== SM with a 15:0 acyl chain ==

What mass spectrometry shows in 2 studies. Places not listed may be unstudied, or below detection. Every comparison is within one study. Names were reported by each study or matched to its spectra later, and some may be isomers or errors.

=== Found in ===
epididymal adipose tissue (Mus musculus) — 1 study
cerebral cortex (Mus musculus) — 1 study
liver (Mus musculus) — 1 study
skeletal muscle (Mus musculus) — 1 study

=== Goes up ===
aged (112 weeks) vs young (8 weeks) [cerebral cortex of male C57BL/6J mice]: 1.9-fold (n=5)